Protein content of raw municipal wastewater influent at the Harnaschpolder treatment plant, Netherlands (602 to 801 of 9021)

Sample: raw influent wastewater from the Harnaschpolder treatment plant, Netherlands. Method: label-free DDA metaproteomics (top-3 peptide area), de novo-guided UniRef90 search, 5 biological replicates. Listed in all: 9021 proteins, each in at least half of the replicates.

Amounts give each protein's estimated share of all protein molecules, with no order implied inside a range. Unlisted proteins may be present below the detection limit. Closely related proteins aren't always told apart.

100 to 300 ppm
A0A0D0SHL1 (Small ribosomal subunit protein uS19); A0A0N8WA25 (Fructose-bisphosphate aldolase); A0A1C5LS63; A0A1C6D234 (Propanediol utilization protein PduA); A0A1Y4T8L5 (Large ribosomal subunit protein bL12); A0A2N1G5S1 (Urease subunit alpha); A0A350C115 (Small ribosomal subunit protein uS19); A0A351YBD7 (ATP synthase subunit beta); A0A357TND1 (Maltose ABC transporter substrate-binding protein); A0A367GFA8 (ABC transporter substrate-binding protein); A0A373KYL7 (LPXTG cell wall anchor domain-containing protein); A0A373WNB0 (LPXTG cell wall anchor domain-containing protein); A0A374FZ21 (Glycosidase); A0A374HVE6 (BIG2 domain-containing protein); A0A374PV33 (Cell surface protein); A0A3A5SQW2 (Cell surface protein); A0A3A5Y3Z5 (Cell surface protein); A0A3C0IFZ5 (Uncharacterized protein); A0A3D1KEZ2 (Chaperone protein DnaK); A0A3R6LUM9 (Small ribosomal subunit protein uS19); A0A412DXM6 (LPXTG cell wall anchor domain-containing protein); A0A415PLT9 (DUF6383 domain-containing protein); A0A415QD60 (OmpA family protein); A0A416F3K1 (Glucan-binding protein); A0A452ZWU1 (Uncharacterized protein) from Aegilops tauschii; A0A494T0H6 (Small ribosomal subunit protein bS6); A0A494T3D9 (Thioredoxin); A0A4Q4GXX8 (OmpA family protein); A0A5C8BZU1 (Cell surface protein).
A0A6N2QZQ1 (Propanediol utilization protein PduA); A0A851IG82 (Glyceraldehyde-3-phosphate dehydrogenase); A0A891LTQ0 (2S albumin) from Anacardium occidentale; A0A927YDN8 (Small ribosomal subunit protein uS19); A0A939W5Q9 (Fucose isomerase); A0A940AN62 (Small ribosomal subunit protein uS19); A0A940BHX8 (Small ribosomal subunit protein uS19); A0A945LHY0 (Isocitrate dehydrogenase); A0A972IDS9 (Large ribosomal subunit protein uL2); A0A9D8NKL2 (DNA-directed RNA polymerase subunit beta'); A0A9D9ZK22 (Succinate dehydrogenase/fumarate reductase iron-sulfur subunit); A0A9E0AGE1 (Thrombospondin type 3 repeat-containing protein); AFAEC_a0078 (Thioredoxin) from Aliarcobacter faecis; ALPI (Intestinal-type alkaline phosphatase) from Homo sapiens; atpD (ATP synthase subunit beta) from Acinetobacter baylyi; B0174_01665 (Nitrite reductase) from Arcobacter caeni; BHF72_0565 (SusD family protein) from Cloacibacterium normanense; BHF72_1625 (Cold shock domain-containing protein) from Cloacibacterium normanense; BHF72_2151 (SusD family protein) from Cloacibacterium normanense; C0W53_12125 (Fructose-bisphosphate aldolase) from Photobacterium kishitanii; C3729_05305 (RagB/SusD family nutrient uptake outer membrane protein) from Cloacibacterium normanense; C7C56_012885 (OmpA family protein) from Massilia glaciei; C7H73_14485 (Porin) from Pulveribacter suum; CJ668_07240 (Flagellar motor protein MotB) from Aliarcobacter cryaerophilus; CPB1 (Carboxypeptidase B) from Homo sapiens; CSTA (Cystatin-A) from Homo sapiens; dmdC (3-methylmercaptopropionyl-CoA dehydrogenase) from Phocaeicola vulgatus; DW026_01185 (Bifunctional 4-hydroxy-2-oxoglutarate aldolase/2-dehydro-3-deoxy-phosphogluconate aldolase) from Segatella copri; DW105_05905 (OmpA family protein) from Phocaeicola vulgatus.
DW150_06520 (OmpA family protein) from Phocaeicola vulgatus; DW783_01775 (OmpA family protein) from Phocaeicola vulgatus; DW789_05630 (TonB-dependent receptor) from Phocaeicola plebeius; DWX04_04505 (OmpA family protein) from Phocaeicola vulgatus; DXC44_04260 (Plasminogen binding protein) from Phocaeicola vulgatus; E5V5S7 (Cell surface protein); eno (Enolase) from Isobaculum melis; ERS852478_03802 (Uncharacterized protein) from Blautia wexlerae; F2 (Prothrombin) from Homo sapiens; F7D25_12385 (TonB-dependent receptor) from Segatella copri; fla (Flagellin) from Arcobacter ellisii; frdB (Fumarate reductase iron-sulfur subunit) from Malaciobacter pacificus; FTH1 (Ferritin heavy chain) from Pongo abelii; FTH1 (Ferritin heavy chain) from Homo sapiens; ftnA_1 (Ferritin) from Phocaeicola vulgatus; ftnA_2 (Ferritin) from Bacteroides intestinalis; ftnA_3 (Ferritin) from Phocaeicola vulgatus; FYJ72_11690 (Hsp20/alpha crystallin family protein) from Segatella copri; G2HUN0 (Desulfoferrodoxin); GAZ06_01805 (Tetratricopeptide repeat protein) from Phocaeicola vulgatus; HMPREF1058_01613 (DUF4988 domain-containing protein) from Phocaeicola vulgatus; HMPREF1058_02016 (Tetratricopeptide repeat protein) from Phocaeicola vulgatus; HUV05_15520 (Tetratricopeptide repeat protein) from Phocaeicola vulgatus; KRT14 (Keratin 14) from Pan troglodytes; KRT14 (Keratin, type I cytoskeletal 14) from Homo sapiens; LCN2 (Neutrophil gelatinase-associated lipocalin) from Homo sapiens; leuB (3-isopropylmalate dehydrogenase) from Pseudomonas indica; mdxE (Maltodextrin-binding protein mdxE) from Blautia wexlerae; MEP1B (Meprin A subunit) from Coturnix japonica.
MME (Neprilysin) from Homo sapiens; MUC13 (Mucin-13) from Homo sapiens; mucD (Deoxyribonuclease HsdR) from Phocaeicola vulgatus; NAALADL1 (Aminopeptidase NAALADL1) from Homo sapiens; nosZ (Nitrous-oxide reductase) from Roseinatronobacter bogoriensis; ompA (Majour outer mambrane protein OmpA) from Phocaeicola vulgatus; P43238 (Allergen Ara h 1, clone P41B) from Arachis hypogaea; P72113 (Porin) from Neisseria sicca; pduA_2 (Propanediol utilization protein PduA) from Blautia obeum; porB (Trimeric porin PorB) from Uruburuella suis; ppa (Inorganic pyrophosphatase) from Aeromonas veronii; PT85_02345 (Nitrite reductase) from Pseudomonas flexibilis; purE (N5-carboxyaminoimidazole ribonucleotide mutase) from Arcobacter sp. AZ-2023; purE (N5-carboxyaminoimidazole ribonucleotide mutase) from Aliarcobacter cryaerophilus; pykF (Pyruvate kinase) from Morganella psychrotolerans; Q647G9 (Conglutin) from Arachis hypogaea; Q9M4R4 (Glutelin) from Elaeis guineensis; R7HS47 (Small ribosomal subunit protein uS19); R9J2D3 (Small ribosomal subunit protein uS19); R9KR58 (Small ribosomal subunit protein uS19); RBATCC27255_00626 (SipW-cognate class signal peptide) from Ruminococcus bromii; rplA (Large ribosomal subunit protein uL1) from Aeromonas media; rplD (Large ribosomal subunit protein uL4) from Aeromonas allosaccharophila; rplO (Large ribosomal subunit protein uL15) from Aliarcobacter cryaerophilus; rplU (Large ribosomal subunit protein bL21) from Segatella copri; rpsF (Small ribosomal subunit protein bS6) from Arcobacter sp. AZ-2023; rpsF (Small ribosomal subunit protein bS6) from Aliarcobacter cryaerophilus; rpsI (Small ribosomal subunit protein uS9) from Acinetobacter proteolyticus; rpsS (Small ribosomal subunit protein uS19) from Shuttleworthella satelles.
rpsS (Small ribosomal subunit protein uS19) from [Clostridium] aminophilum; rpsS (Small ribosomal subunit protein uS19) from Parasporobacterium paucivorans; rpsS (Small ribosomal subunit protein uS19) from Wujia chipingensis; rpsS (Small ribosomal subunit protein uS19) from Oribacterium parvum; rpsS (Small ribosomal subunit protein uS19) from Lacrimispora saccharolytica; rpsS (Small ribosomal subunit protein uS19) from Blautia liquoris; rpsS (Small ribosomal subunit protein uS19) from Faecalicatena orotica; rpsS (Small ribosomal subunit protein uS19) from Acetitomaculum ruminis; rpsS (Small ribosomal subunit protein uS19) from Anaerostipes hadrus; rpsS (Small ribosomal subunit protein uS19) from Mobilisporobacter senegalensis; rpsS (Small ribosomal subunit protein uS19) from Lachnoclostridium phytofermentans; rpsS (Small ribosomal subunit protein uS19) from Lachnospira eligens; S100A14 (Protein S100-A14) from Homo sapiens; SAMN02745977_00801 (Nitrous-oxide reductase) from Brachymonas denitrificans; SAMN02745977_01350 (Phosphate-binding protein PstS) from Brachymonas denitrificans; SAMN02745977_01535 (OmpA-OmpF porin OOP family) from Brachymonas denitrificans; serC (Phosphoserine aminotransferase) from Segatella copri; SERPINB12 (Serpin B12) from Homo sapiens; SERPINB3 (Serpin B3) from Homo sapiens; SI (Sucrase-isomaltase, intestinal) from Homo sapiens; SLC26A3 (Chloride anion exchanger) from Homo sapiens; soxZ (Thiosulfate oxidation carrier complex protein SoxZ) from Aliarcobacter cryaerophilus; sugC (Sn-glycerol-3-phosphate ABC transporter ATP-binding protein UgpC) from Faecalibacterium prausnitzii; Tci_000334 (Elongation factor Tu mitochondrial) from Tanacetum cinerariifolium; Tci_000495 (Small ribosomal subunit protein uS11c) from Tanacetum cinerariifolium; TFF2 (Trefoil factor 2) from Homo sapiens; THI1.2 (Alpha-2-purothionin) from Triticum aestivum; THI1.3 (Purothionin A-1) from Triticum aestivum; tmpC (Purine nucleoside receptor A) from Faecalibacterium prausnitzii.
Tola_0596 (Putative glycoporin) from Tolumonas auensis; tpx (Thiol peroxidase) from Aliarcobacter cryaerophilus; TQ39_03635 (ABC transporter substrate-binding protein) from Ruthenibacterium lactatiformans; U2D3V8 (Major carboxysome shell protein 1A); ugpC_1 (Trehalose import ATP-binding protein SugC) from Blautia wexlerae; UniRef100_UPI0003D91930 (50S ribosomal protein L1); UniRef100_UPI000D011FEB (DNA-directed RNA polymerase subunit beta); UniRef100_UPI000FE37C86 (50S ribosomal protein L1); UniRef100_UPI00112F0F8C (thioredoxin); UniRef100_UPI00112F477D (thioredoxin); UniRef100_UPI0011DF7178 (thioredoxin); UniRef100_UPI0012637C50 (legumin B-like); UniRef100_UPI00189E95A3 (tetratricopeptide repeat protein); UniRef100_UPI00189FE806 (ferritin); UniRef100_UPI001D061DD9 (hypothetical protein); UniRef100_UPI0021B443CD (thioredoxin); UniRef100_UPI0021B497E2 (major outer membrane protein); UniRef100_UPI0021B512B3 (thioredoxin); UniRef100_UPI0021B5A1AC (thioredoxin); UniRef100_UPI0021B5B1A2 (thioredoxin); UniRef100_UPI0021B6AABB (thioredoxin); UniRef100_UPI0021B6DC05 (thioredoxin); UniRef100_UPI00223EF451 (50S ribosomal protein L1); UniRef100_UPI00234D220A (tetratricopeptide repeat protein); UniRef100_UPI002541E6BA (hypothetical protein); UniRef100_UPI0025859601 (major outer membrane protein); UniRef100_UPI0025A3D87D (ferritin); UniRef100_UPI002A748800 (major outer membrane protein); UniRef90_UPI00051C197C (30S ribosomal protein S19).
UniRef90_UPI0005DAA5A3 (GTP-binding protein); UniRef90_UPI000C06A018 (NADP-specific glutamate dehydrogenase); UniRef90_UPI001296C7B9 (biopolymer transporter ExbD); UniRef90_UPI0018AC6C24 (Ig-like domain-containing protein); UniRef90_UPI0018DDF647 (redoxin domain-containing protein); UniRef90_UPI001919083D (porin); UniRef90_UPI001A9B5F08 (hypothetical protein); UniRef90_UPI001B342B2B (porin); UniRef90_UPI001C9A2CC5 (Epstein-Barr nuclear antigen 1 Ferritin heavy chain); UniRef90_UPI001FAB8E9E (extracellular solute-binding protein); UniRef90_UPI00200A5200 (50S ribosomal protein L7/L12); UniRef90_UPI00211E050C (YadA C-terminal domain-containing protein); UniRef90_UPI0021B497E2 (major outer membrane protein); UniRef90_UPI0021C40BAE (asparagine--tRNA ligase); UniRef90_UPI0021C9132D (30S ribosomal protein S19); UniRef90_UPI00222839F8 (biopolymer transporter ExbD); UniRef90_UPI0025859601 (major outer membrane protein); UniRef90_UPI0025DD5F50 (malate dehydrogenase); UniRef90_UPI00263B7913 (acyl-CoA dehydrogenase family protein); UniRef90_UPI00266FD96C (dockerin type I repeat-containing protein); UniRef90_UPI0026DC875A (hypothetical protein); UniRef90_UPI00294AEFF6 (OmpA family protein); UniRef90_UPI002A748800 (major outer membrane protein); ureC (Urease subunit alpha) from Flavobacterium faecale; uxaC (Uronate isomerase) from Faecalibacterium cf.; yiaY (Putative alcohol dehydrogenase with dehydroquinate synthase-like domain) from Aeromonas schubertii.